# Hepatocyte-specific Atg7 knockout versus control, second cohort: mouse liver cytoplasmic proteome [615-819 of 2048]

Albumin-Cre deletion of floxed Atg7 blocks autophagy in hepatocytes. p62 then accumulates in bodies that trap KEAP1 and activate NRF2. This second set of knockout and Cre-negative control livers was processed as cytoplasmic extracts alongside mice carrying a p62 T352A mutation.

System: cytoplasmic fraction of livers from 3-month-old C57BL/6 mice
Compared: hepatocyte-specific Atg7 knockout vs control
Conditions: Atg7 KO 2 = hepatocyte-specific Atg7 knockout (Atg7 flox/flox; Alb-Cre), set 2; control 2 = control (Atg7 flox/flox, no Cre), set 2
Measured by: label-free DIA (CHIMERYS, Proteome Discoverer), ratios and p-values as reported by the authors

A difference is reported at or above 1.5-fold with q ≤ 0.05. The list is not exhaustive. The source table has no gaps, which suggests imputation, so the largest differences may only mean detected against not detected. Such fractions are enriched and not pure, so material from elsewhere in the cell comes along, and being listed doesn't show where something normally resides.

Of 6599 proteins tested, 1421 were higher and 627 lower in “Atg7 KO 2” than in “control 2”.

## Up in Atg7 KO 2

| gene | factor | q |
| --- | --- | --- |
| Cd180 | 5.1× | 0.001 |
| Oxct1 | 5.1× | 0.002 |
| Tpd52 | 5.1× | 7e-07 |
| Gsta4 | 5.1× | 3e-07 |
| Ttc39a | 5.1× | 0.002 |
| Myo1f | 5.1× | 0.0007 |
| Serpinh1 | 5.1× | 0.001 |
| Pkm | 5.1× | 1e-05 |
| Ifih1 | 5× | 4e-07 |
| Ccdc12 | 5× | 0.03 |
| Rbp1 | 5× | 0.01 |
| Gss | 5× | 1e-08 |
| Rabepk | 5× | 0.002 |
| Tep1 | 5× | 2e-07 |
| Pofut1 | 5× | 6e-07 |
| Jpt2 | 5× | 9e-06 |
| Elmo1 | 5× | 6e-05 |
| Tagln2 | 5× | 4e-05 |
| Plek | 5× | 0.005 |
| Cdc23 | 5× | 6e-06 |
| Rhog | 5× | 0.0009 |
| Tnip1 | 5× | 0.04 |
| Rragd | 5× | 0.001 |
| Qsox2 | 5× | 6e-05 |
| Itih3 | 4.9× | 0.0002 |
| Bco1 | 4.9× | 0.002 |
| Atp2b2 | 4.9× | 0.02 |
| Pabir1 | 4.9× | 0.03 |
| Was | 4.9× | 0.005 |
| Cib1 | 4.9× | 0.0002 |
| Twsg1 | 4.9× | 0.0007 |
| Unc93b1 | 4.9× | 0.007 |
| Atg13 | 4.9× | 2e-06 |
| Elp5 | 4.8× | 0.01 |
| Cetn3 | 4.8× | 0.002 |
| Anxa2 | 4.8× | 4e-05 |
| Myo9b | 4.8× | 6e-07 |
| Fblim1 | 4.8× | 0.03 |
| Vat1 | 4.8× | 3e-08 |
| Agpat1 | 4.8× | 6e-05 |
| Parp10 | 4.8× | 3e-05 |
| Aprt | 4.8× | 6e-07 |
| Cybc1 | 4.8× | 4e-06 |
| Vcpkmt | 4.7× | 0.04 |
| Lasp1 | 4.7× | 2e-07 |
| Dnajc10 | 4.7× | 3e-05 |
| Tbc1d20 | 4.7× | 0.001 |
| Tor1b | 4.7× | 5e-08 |
| Gstm2 | 4.7× | 2e-06 |
| Rtkn | 4.7× | 0.03 |
| Ifi44 | 4.7× | 0.009 |
| Tax1bp3 | 4.7× | 4e-05 |
| Abcb1a | 4.7× | 0.01 |
| Styk1 | 4.7× | 8e-05 |
| C2 | 4.6× | 0.006 |
| Panx1 | 4.6× | 0.006 |
| Gclc | 4.6× | 7e-09 |
| Agps | 4.6× | 0.0001 |
| Limd1 | 4.6× | 1e-05 |
| Ppic | 4.6× | 0.03 |
| Clu | 4.6× | 2e-05 |
| Abcg8 | 4.6× | 0.0004 |
| Col14a1 | 4.6× | 0.005 |
| Orc4 | 4.6× | 0.01 |
| Spats2 | 4.6× | 0.0001 |
| Gas6 | 4.6× | 0.001 |
| Rnf141 | 4.6× | 0.006 |
| Glipr2 | 4.5× | 0.003 |
| Pigx | 4.5× | 0.03 |
| Atp2c1 | 4.5× | 1e-06 |
| Fkbp11 | 4.5× | 0.006 |
| Akr1b1 | 4.5× | 3e-06 |
| Serpina10 | 4.5× | 0.02 |
| Arhgap27 | 4.5× | 0.001 |
| Tceal5 | 4.4× | 0.03 |
| Eppk1 | 4.4× | 0.0006 |
| Arhgef6 | 4.4× | 0.02 |
| Rnf213 | 4.4× | 8e-05 |
| Fbln1 | 4.4× | 0.0002 |
| Psmb8 | 4.4× | 6e-05 |
| Aaas | 4.4× | 2e-05 |
| Arhgap18 | 4.4× | 0.0001 |
| Aida | 4.4× | 0.03 |
| Sumf2 | 4.4× | 2e-07 |
| Sowahc | 4.4× | 0.03 |
| Ankrd49 | 4.4× | 0.03 |
| Maoa | 4.4× | 0.002 |
| Atxn3 | 4.3× | 0.004 |
| Cep170b | 4.3× | 0.002 |
| Aldh18a1 | 4.3× | 0.003 |
| Crtc1 | 4.3× | 0.02 |
| Ubap2 | 4.3× | 3e-05 |
| Iqgap1 | 4.3× | 0.0002 |
| Dcaf10 | 4.3× | 8e-05 |
| Mthfr | 4.3× | 0.02 |
| Casp1 | 4.3× | 0.02 |
| Prelp | 4.2× | 0.02 |
| Wdr44 | 4.2× | 0.005 |
| Prkaca | 4.2× | 5e-06 |
| Pak1 | 4.2× | 0.003 |
| Tpst2 | 4.2× | 0.0002 |
| Ikbkg | 4.2× | 8e-07 |
| Pawr | 4.2× | 0.0005 |

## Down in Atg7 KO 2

| symbol | factor | q |
| --- | --- | --- |
| Lrp1 | 2.2× | 3e-05 |
| Scly | 2.2× | 0.01 |
| Etnk2 | 2.2× | 0.002 |
| Gm4952 | 2.2× | 0.0006 |
| Mocs1 | 2.2× | 2e-06 |
| Q9CYS6 | 2.2× | 0.0002 |
| Ssr3 | 2.2× | 7e-06 |
| Atp5pb | 2.2× | 0.0001 |
| Lactb | 2.2× | 2e-05 |
| Cd38 | 2.2× | 0.02 |
| Fastkd5 | 2.2× | 0.004 |
| Iqgap2 | 2.2× | 4e-07 |
| Apoa5 | 2.2× | 5e-05 |
| Cobll1 | 2.2× | 2e-05 |
| Aldh6a1 | 2.2× | 2e-06 |
| F7 | 2.2× | 0.009 |
| Atp5pd | 2.2× | 0.001 |
| Atp5mg | 2.1× | 0.0002 |
| Slc22a23 | 2.1× | 0.02 |
| Ptms | 2.1× | 0.0001 |
| Ssr1 | 2.1× | 2e-06 |
| Cyp4b1 | 2.1× | 0.04 |
| Rtn4ip1 | 2.1× | 0.01 |
| Mccc2 | 2.1× | 5e-06 |
| Atp5po | 2.1× | 0.0007 |
| Atp5mf | 2.1× | 0.0004 |
| Gamt | 2.1× | 0.003 |
| Asl | 2.1× | 8e-07 |
| Tram1 | 2.1× | 0.0002 |
| Fgb | 2.1× | 0.0008 |
| Bad | 2.1× | 0.03 |
| Amdhd1 | 2.1× | 0.002 |
| Tmprss6 | 2.1× | 0.002 |
| Aldh4a1 | 2.1× | 2e-06 |
| Pbld1 | 2.1× | 5e-05 |
| Fga | 2.1× | 0.002 |
| Ctif | 2.1× | 0.001 |
| Atp5f1b | 2.1× | 0.0002 |
| Atp5mk | 2.1× | 0.0005 |
| Uqcrq | 2.1× | 0.001 |
| Ptdss1 | 2.1× | 0.01 |
| Eci2 | 2.1× | 3e-06 |
| Clpx | 2.1× | 7e-07 |
| Ak4 | 2.1× | 0.03 |
| Atp5f1a | 2× | 0.0003 |
| Epb41 | 2× | 2e-05 |
| Uqcrb | 2× | 0.0008 |
| Agmat | 2× | 0.0002 |
| Mrps17 | 2× | 0.0001 |
| Adk | 2× | 1e-07 |
| Tbrg4 | 2× | 8e-07 |
| Stxbp3 | 2× | 0.002 |
| Mccc1 | 2× | 1e-05 |
| Cyc1 | 2× | 0.0003 |
| Sephs2 | 2× | 3e-05 |
| Gstz1 | 2× | 3e-07 |
| Pank1 | 2× | 0.003 |
| Otc | 2× | 2e-05 |
| Cyp27a1 | 2× | 0.002 |
| Endog | 2× | 0.0001 |
| Etfb | 2× | 7e-07 |
| Prcp | 2× | 0.0001 |
| Ssr4 | 2× | 4e-06 |
| Sfxn2 | 2× | 0.004 |
| Nmnat1 | 2× | 0.02 |
| Ada | 2× | 0.03 |
| Pllp | 2× | 0.003 |
| Spast | 2× | 0.0008 |
| Fcgr2 | 2× | 0.02 |
| Mtatp8 | 2× | 0.0001 |
| Phkb | 2× | 0.002 |
| Dhtkd1 | 2× | 0.002 |
| Mtarc2 | 2× | 0.006 |
| Ifitm2 | 2× | 0.04 |
| Ca8 | 2× | 0.001 |
| Cldn3 | 2× | 0.007 |
| Aldh2 | 1.9× | 5e-07 |
| Cpox | 1.9× | 3e-05 |
| Slc25a15 | 1.9× | 0.0008 |
| Tfr2 | 1.9× | 0.0001 |
| Ehd3 | 1.9× | 0.0008 |
| Mpst | 1.9× | 2e-06 |
| Hsd17b10 | 1.9× | 0.0002 |
| Uqcrc1 | 1.9× | 0.0004 |
| Mrps35 | 1.9× | 0.004 |
| Cmbl | 1.9× | 0.002 |
| Aass | 1.9× | 6e-05 |
| Atp5me | 1.9× | 0.0003 |
| Oxnad1 | 1.9× | 4e-05 |
| Dnaja3 | 1.9× | 4e-05 |
| Pcmtd1 | 1.9× | 0.0001 |
| Parp1 | 1.9× | 0.002 |
| Rmnd1 | 1.9× | 0.03 |
| Phb1 | 1.9× | 0.0008 |
| Slc35a3 | 1.9× | 0.006 |
| Rpl18 | 1.9× | 7e-07 |
| Rab43 | 1.9× | 0.02 |
| Etfa | 1.9× | 1e-05 |
| Uqcrfs1 | 1.9× | 0.002 |
| Ak3 | 1.9× | 3e-06 |
| Cox7a2l | 1.9× | 0.0007 |
| Msrb1 | 1.9× | 0.001 |